Zfyve16, Zinc finger FYVE domain-containing protein 16 in Rattus norvegicus [D4ADF6]

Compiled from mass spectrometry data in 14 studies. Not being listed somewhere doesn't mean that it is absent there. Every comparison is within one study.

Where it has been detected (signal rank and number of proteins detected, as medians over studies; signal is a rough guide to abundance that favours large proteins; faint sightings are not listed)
  cardiomyocytes: no. 1300 of 5500 (1 study)
  spinal cord: no. 2100 of 7100 (1 study)
  testis: no. 2400 of 5600 (1 study)
  primitive heart tube: no. 2800 of 7100 (1 study)
  neurointermediate lobe of pituitary: no. 3300 of 7300 (2 studies, 2000 to 4500)
  kidney: no. 3300 of 7300 (3 studies, 2600 to 3600)
  lung: no. 3600 of 7600 (2 studies, 2400 to 4700)
  heart primordium: no. 4100 of 7200 (1 study)
  INS-1E cells: no. 5000 of 10000 (1 study)
  heart: no. 4100 of 6700 (1 study)
  NR8383 cells: no. 4100 of 6000 (1 study)
  bone marrow mesenchymal stromal cells: no. 5000 of 7300 (1 study)

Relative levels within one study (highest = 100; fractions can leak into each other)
  fractions of INS-1E cells: cytoplasm 100, whole 38, membranes 7, nucleus 6

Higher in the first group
  7-day myotubes vs undifferentiated myoblasts, in membrane-enriched fraction of rat L6 myoblast cell line differentiated into myotubes: 1.7x (n=3)

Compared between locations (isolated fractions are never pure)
  cytoplasm vs total lysate, in Rattus norvegicus INS-1E cells: 2.1x higher (n=3)
  membrane fraction vs total lysate, in Rattus norvegicus INS-1E cells: 6.4x lower (n=3)
  nucleus vs total lysate, in Rattus norvegicus INS-1E cells: 5.7x lower (n=3)